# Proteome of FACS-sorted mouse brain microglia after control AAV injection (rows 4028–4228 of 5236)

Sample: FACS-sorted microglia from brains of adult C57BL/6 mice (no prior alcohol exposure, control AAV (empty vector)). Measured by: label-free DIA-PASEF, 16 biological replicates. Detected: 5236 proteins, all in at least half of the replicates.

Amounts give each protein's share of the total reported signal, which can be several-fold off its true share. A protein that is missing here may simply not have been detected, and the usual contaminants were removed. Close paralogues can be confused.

Pde6d (Retinal rod rhodopsin-sensitive cGMP 3',5'-cyclic phosphodiesterase subunit delta); 22 ppm
Nefh (Neurofilament heavy polypeptide); 22 ppm, seen in 12 of 16
Ddx31 (ATP-dependent DNA helicase DDX31); 22 ppm
Nup188 (Nucleoporin NUP188); 22 ppm
Ehbp1l1 (EH domain-binding protein 1-like protein 1); 22 ppm, seen in 15 of 16
Itfg1 (T-cell immunomodulatory protein); 22 ppm
Idi1 (Isopentenyl-diphosphate Delta-isomerase 1); 22 ppm, seen in 15 of 16
Arih2 (E3 ubiquitin-protein ligase ARIH2); 22 ppm
Nab2 (NGFI-A-binding protein 2); 22 ppm, seen in 14 of 16
Siglech (Sialic acid binding Ig-like lectin H); 22 ppm, seen in 10 of 16
Nt5c3b (7-methylguanosine phosphate-specific 5'-nucleotidase); 22 ppm
Sbno1 (Protein strawberry notch homolog 1); 21 ppm, seen in 15 of 16
Aldh1a1 (Aldehyde dehydrogenase 1A1); 21 ppm, seen in 13 of 16
Zfp512b (Zinc finger protein 512B); 21 ppm
Lrrc40 (Leucine-rich repeat-containing protein 40); 21 ppm
Dram2 (DNA damage-regulated autophagy modulator protein 2); 21 ppm, seen in 11 of 16
Isoc2b (Isochorismatase domain-containing protein 2B); 21 ppm
Med16 (Mediator of RNA polymerase II transcription subunit 16); 21 ppm, seen in 14 of 16
Bco2 (Carotenoid-cleaving dioxygenase, mitochondrial); 21 ppm
Rnaseh2b (Ribonuclease H2 subunit B); 21 ppm, seen in 15 of 16
Entpd5 (Ectonucleoside triphosphate diphosphohydrolase 5); 21 ppm
Mta3 (Metastasis-associated protein MTA3); 21 ppm
Znf524 (Zinc finger protein 524); 21 ppm, seen in 14 of 16
Rel (Proto-oncogene c-Rel); 21 ppm, seen in 15 of 16
Pik3r4 (Phosphoinositide 3-kinase regulatory subunit 4); 21 ppm, seen in 15 of 16
Smg9 (Nonsense-mediated mRNA decay factor SMG9); 21 ppm, seen in 14 of 16
Srpk2 (SRSF protein kinase 2); 21 ppm
Vps37a (Vacuolar protein sorting-associated protein 37A); 21 ppm, seen in 13 of 16
Slc17a7 (Vesicular glutamate transporter 1); 21 ppm, seen in 14 of 16
Nol6 (Nucleolar protein 6); 21 ppm, seen in 15 of 16
Ripk1 (Receptor-interacting serine/threonine-protein kinase 1); 21 ppm
Araf (Serine/threonine-protein kinase A-Raf); 21 ppm, seen in 14 of 16
Slc38a3 (Sodium-coupled neutral amino acid transporter 3); 21 ppm, seen in 10 of 16
Trmt1l (tRNA (guanine(27)-N(2))-dimethyltransferase); 21 ppm, seen in 15 of 16
Pde4dip (Myomegalin); 21 ppm
Septin10 (Septin-10); 21 ppm
Bod1 (Biorientation of chromosomes in cell division protein 1); 21 ppm, seen in 12 of 16
Lyrm2 (LYR motif-containing protein 2); 21 ppm, seen in 13 of 16
Q9CRC3 (UPF0235 protein C15orf40 homolog); 21 ppm, seen in 15 of 16
Ciz1 (CDKN1A interacting zinc finger protein 1); 21 ppm, seen in 14 of 16
Ubac2 (Ubiquitin-associated domain-containing protein 2); 21 ppm, seen in 15 of 16
Hikeshi (Protein Hikeshi); 21 ppm, seen in 12 of 16
Homer3 (Homer protein homolog 3); 21 ppm
Ndufaf3 (NADH dehydrogenase [ubiquinone] 1 alpha subcomplex assembly factor 3); 21 ppm, seen in 10 of 16
Zmym2 (Zinc finger MYM-type protein 2); 21 ppm
Vps41 (Vacuolar protein sorting-associated protein 41 homolog); 21 ppm
Ccdc167 (Coiled-coil domain-containing protein 167); 21 ppm
Rbm45 (RNA-binding protein 45); 21 ppm
Mag (Myelin-associated glycoprotein); 21 ppm, seen in 14 of 16
Rfc5 (Replication factor C subunit 5); 21 ppm, seen in 14 of 16
Aagab (Alpha- and gamma-adaptin-binding protein p34); 21 ppm, seen in 9 of 16
Pter (N-acetyltaurine hydrolase); 21 ppm, seen in 15 of 16
Sco2 (Protein SCO2 homolog, mitochondrial); 21 ppm
Wdr77 (Methylosome protein WDR77); 21 ppm
Mrpl19 (Large ribosomal subunit protein bL19m); 21 ppm
Cnot8 (CCR4-NOT transcription complex subunit 8); 21 ppm
Prkaca (cAMP-dependent protein kinase catalytic subunit alpha); 21 ppm, seen in 14 of 16
Mindy1 (Ubiquitin carboxyl-terminal hydrolase MINDY-1); 21 ppm, seen in 15 of 16
Rapgef1 (CRK SH3-binding GNRP); 21 ppm
Tut1 (Speckle targeted PIP5K1A-regulated poly(A) polymerase); 21 ppm, seen in 15 of 16
Taf9b (Transcription initiation factor TFIID subunit 9B); 21 ppm, seen in 13 of 16
Kmt2c (Histone-lysine N-methyltransferase 2C); 21 ppm
Rpp30 (Ribonuclease P protein subunit p30); 21 ppm
Hypk (Huntingtin-interacting protein K); 21 ppm
Psmb5 (Proteasome subunit beta type-5); 21 ppm
Alg9 (Alpha-1,2-mannosyltransferase ALG9); 21 ppm, seen in 10 of 16
Kri1 (Protein KRI1 homolog); 21 ppm
Parg (Poly(ADP-ribose) glycohydrolase); 21 ppm, seen in 15 of 16
Ankrd13d (Ankyrin repeat domain-containing protein 13D); 21 ppm, seen in 13 of 16
Nifk (MKI67 FHA domain-interacting nucleolar phosphoprotein); 21 ppm, seen in 11 of 16
Alg8 (Dolichyl pyrophosphate Glc1Man9GlcNAc2 alpha-1,3-glucosyltransferase); 21 ppm, seen in 11 of 16
Dpysl5 (Dihydropyrimidinase-related protein 5); 21 ppm, seen in 10 of 16
Tmem245 (Transmembrane protein 245); 21 ppm, seen in 14 of 16
Rxra (Retinoic acid receptor RXR-alpha); 21 ppm
Tab1 (TGF-beta-activated kinase 1 and MAP3K7-binding protein 1); 21 ppm
Cend1 (Cell cycle exit and neuronal differentiation protein 1); 21 ppm
Capn3 (Calpain-3); 21 ppm, seen in 15 of 16
Polr1e (DNA-directed RNA polymerase I subunit RPA49); 21 ppm, seen in 15 of 16
Xrn1 (5'-3' exoribonuclease 1); 21 ppm
Acsf3 (Malonate--CoA ligase ACSF3, mitochondrial); 21 ppm
Septin5 (Septin-5); 21 ppm
Ints5 (Integrator complex subunit 5); 21 ppm
Ftsj3 (pre-rRNA 2'-O-ribose RNA methyltransferase FTSJ3); 21 ppm
Fut8 (Alpha-(1,6)-fucosyltransferase); 21 ppm
Ppp4r1 (Serine/threonine-protein phosphatase 4 regulatory subunit 1); 21 ppm
Uhrf2 (E3 ubiquitin-protein ligase UHRF2); 21 ppm, seen in 12 of 16
Aven (Cell death regulator Aven); 21 ppm, seen in 15 of 16
Ids (Iduronate 2-sulfatase); 21 ppm
Iqsec2 (IQ motif and SEC7 domain-containing protein 2); 21 ppm, seen in 13 of 16
Nat10 (RNA cytidine acetyltransferase); 21 ppm, seen in 15 of 16
Hdhd3 (Haloacid dehalogenase-like hydrolase domain-containing protein 3); 21 ppm
Stom (Stomatin); 21 ppm
Atp8b4 (Phospholipid-transporting ATPase); 21 ppm, seen in 15 of 16
Nol10 (Nucleolar protein 10); 21 ppm, seen in 9 of 16
Fgd3 (FYVE, RhoGEF and PH domain-containing protein 3); 21 ppm, seen in 15 of 16
Clic6 (Chloride intracellular channel protein 6); 21 ppm, seen in 13 of 16
Rfx5 (DNA-binding protein Rfx5); 21 ppm
Ptgr3 (Prostaglandin reductase-3); 20 ppm, seen in 15 of 16
Clasrp (CLK4-associating serine/arginine rich protein); 20 ppm, seen in 14 of 16
Letmd1 (LETM1 domain-containing protein 1); 20 ppm
Amfr (E3 ubiquitin-protein ligase AMFR); 20 ppm, seen in 15 of 16
Akap13 (A-kinase anchor protein 13); 20 ppm, seen in 15 of 16
Tp53rkb (EKC/KEOPS complex subunit Tp53rkb); 20 ppm
Washc5 (WASH complex subunit 5); 20 ppm, seen in 15 of 16
Cep68 (Centrosomal protein of 68 kDa); 20 ppm
Inpp1 (Inositol polyphosphate 1-phosphatase); 20 ppm
Casp9 (Caspase-9); 20 ppm
Lgalsl (Galectin-related protein); 20 ppm, seen in 13 of 16
Tbcel (Tubulin-specific chaperone cofactor E-like protein); 20 ppm
Parp2 (Poly [ADP-ribose] polymerase 2); 20 ppm, seen in 13 of 16
Ubfd1 (Ubiquitin domain-containing protein UBFD1); 20 ppm
Ptpra (Receptor-type tyrosine-protein phosphatase alpha); 20 ppm
Vps33b (Vacuolar protein sorting-associated protein 33B); 20 ppm, seen in 15 of 16
Mtfr1l (Mitochondrial fission regulator 1-like); 20 ppm
Trrap (Transformation/transcription domain-associated protein); 20 ppm
Ciapin1 (Anamorsin); 20 ppm
Gdpd1 (Lysophospholipase D GDPD1); 20 ppm, seen in 14 of 16
Ints2 (Integrator complex subunit 2); 20 ppm, seen in 12 of 16
Gid4 (Glucose-induced degradation protein 4 homolog); 20 ppm, seen in 15 of 16
Arl14ep (ARL14 effector protein); 20 ppm
Snip1 (Smad nuclear-interacting protein 1); 20 ppm
Nfatc2ip (NFATC2-interacting protein); 20 ppm
Ndufaf5 (Arginine-hydroxylase NDUFAF5, mitochondrial); 20 ppm, seen in 13 of 16
Ints14 (Integrator complex subunit 14); 20 ppm, seen in 15 of 16
Chmp5 (Charged multivesicular body protein 5); 20 ppm, seen in 13 of 16
Eif2b3 (Translation initiation factor eIF2B subunit gamma); 20 ppm
Rnpc3 (RNA-binding region-containing protein 3); 20 ppm, seen in 14 of 16
Ogfrl1 (Opioid growth factor receptor-like protein 1); 20 ppm, seen in 15 of 16
Mcl1 (Induced myeloid leukemia cell differentiation protein Mcl-1 homolog); 20 ppm, seen in 14 of 16
Nudt14 (Uridine diphosphate glucose pyrophosphatase NUDT14); 20 ppm, seen in 15 of 16
Gtpbp1 (GTP-binding protein 1); 20 ppm, seen in 14 of 16
Txn2 (Thioredoxin, mitochondrial); 20 ppm, seen in 11 of 16
Usp25 (Ubiquitin carboxyl-terminal hydrolase 25); 20 ppm
Nol7 (U3 small nucleolar RNA-associated protein NOL7); 20 ppm, seen in 13 of 16
Ubn2 (Ubinuclein-2); 20 ppm, seen in 13 of 16
Ing4 (Inhibitor of growth protein 4); 20 ppm
Ints11 (Integrator complex subunit 11); 20 ppm, seen in 15 of 16
Reln (Reelin); 20 ppm, seen in 10 of 16
Alkbh3 (Alpha-ketoglutarate-dependent dioxygenase alkB homolog 3); 20 ppm
Tbrg4 (FAST kinase domain-containing protein 4); 20 ppm, seen in 8 of 16
Sorl1 (Sortilin-related receptor); 20 ppm
Diaph1 (Protein diaphanous homolog 1); 20 ppm, seen in 13 of 16
Abraxas1 (BRCA1-A complex subunit Abraxas 1); 20 ppm
Nol8 (Nucleolar protein 8); 20 ppm
Nr1h2 (Oxysterols receptor LXR-beta); 20 ppm, seen in 12 of 16
Rbm28 (RNA-binding protein 28); 20 ppm, seen in 12 of 16
Eml2 (Echinoderm microtubule-associated protein-like 2); 20 ppm, seen in 15 of 16
Cab39l (Calcium-binding protein 39-like); 20 ppm
Nacc2 (Nucleus accumbens-associated protein 2); 20 ppm
Supv3l1 (ATP-dependent RNA helicase SUPV3L1, mitochondrial); 20 ppm
Supt7l (STAGA complex 65 subunit gamma); 20 ppm
Ppat (Amidophosphoribosyltransferase); 20 ppm
Polr3e (DNA-directed RNA polymerase III subunit RPC5); 20 ppm, seen in 15 of 16
P3h2 (Prolyl 3-hydroxylase 2); 20 ppm, seen in 9 of 16
Cdc42bpb (Serine/threonine-protein kinase MRCK beta); 20 ppm
Sirt7 (NAD-dependent protein deacetylase sirtuin-7); 20 ppm, seen in 12 of 16
Dhx29 (ATP-dependent RNA helicase DHX29); 20 ppm
Trappc11 (Trafficking protein particle complex subunit 11); 20 ppm
Rnf126 (E3 ubiquitin-protein ligase RNF126); 20 ppm, seen in 11 of 16
Iqsec1 (IQ motif and SEC7 domain-containing protein 1); 20 ppm
Mkrn1 (E3 ubiquitin-protein ligase makorin-1); 20 ppm, seen in 12 of 16
Naip2 (Baculoviral IAP repeat-containing protein 1b); 20 ppm, seen in 15 of 16
Atxn1 (Ataxin-1); 20 ppm
Cyld (Ubiquitin carboxyl-terminal hydrolase CYLD); 20 ppm
Cdk4 (Cyclin-dependent kinase 4); 20 ppm
Arl15 (ADP-ribosylation factor-like protein 15); 20 ppm, seen in 15 of 16
Mrpl22 (Large ribosomal subunit protein uL22m); 20 ppm
Tbck (TBC domain-containing protein kinase-like protein); 20 ppm
Tax1bp1 (Tax1-binding protein 1 homolog); 20 ppm
Nav3 (Neuron navigator 3); 20 ppm, seen in 15 of 16
Tada3 (Transcriptional adapter 3); 20 ppm, seen in 13 of 16
Ifit3 (Interferon-induced protein with tetratricopeptide repeats 3); 19 ppm, seen in 14 of 16
Nfasc (Neurofascin); 19 ppm
Idua (Alpha-L-iduronidase); 19 ppm
Hmbs (Porphobilinogen deaminase); 19 ppm
Pygl (Glycogen phosphorylase, liver form); 19 ppm, seen in 15 of 16
Utrn (Utrophin); 19 ppm, seen in 14 of 16
Tlk2 (Serine/threonine-protein kinase tousled-like 2); 19 ppm, seen in 11 of 16
Hhex (Hematopoietically-expressed homeobox protein Hhex); 19 ppm, seen in 14 of 16
Rabgef1 (Rab5 GDP/GTP exchange factor); 19 ppm
Elmo2 (Engulfment and cell motility protein 2); 19 ppm, seen in 14 of 16
Mrtfb (Myocardin-related transcription factor B); 19 ppm, seen in 15 of 16
Trim47 (E3 ubiquitin-protein ligase TRIM47); 19 ppm
Itch (E3 ubiquitin-protein ligase Itchy); 19 ppm
Pla2g7 (Platelet-activating factor acetylhydrolase); 19 ppm
Fv4 (Retrovirus-related Env polyprotein from Fv-4 locus); 19 ppm, seen in 13 of 16
Sptlc1 (Serine palmitoyltransferase 1); 19 ppm
Mrps2 (Small ribosomal subunit protein uS2m); 19 ppm
Mrpl1 (Large ribosomal subunit protein uL1m); 19 ppm, seen in 12 of 16
Uqcc2 (Ubiquinol-cytochrome c reductase complex assembly factor 2); 19 ppm, seen in 13 of 16
Tmsb15l (Thymosin beta 15b like); 19 ppm, seen in 12 of 16
Bap1 (Ubiquitin carboxyl-terminal hydrolase BAP1); 19 ppm, seen in 13 of 16
Wdr55 (WD repeat-containing protein 55); 19 ppm, seen in 12 of 16
Pou2f1 (POU domain, class 2, transcription factor 1); 19 ppm, seen in 15 of 16
Abhd10 (Palmitoyl-protein thioesterase ABHD10, mitochondrial); 19 ppm
Atf7 (Cyclic AMP-dependent transcription factor ATF-7); 19 ppm, seen in 14 of 16
Dck (Deoxycytidine kinase); 19 ppm, seen in 15 of 16
Baiap2 (BAR/IMD domain-containing adapter protein 2); 19 ppm, seen in 13 of 16
Mblac2 (Acyl-coenzyme A thioesterase MBLAC2); 19 ppm, seen in 15 of 16
Man2a2 (Alpha-mannosidase 2x); 19 ppm, seen in 14 of 16
Polr3d (DNA-directed RNA polymerase III subunit RPC4); 19 ppm, seen in 15 of 16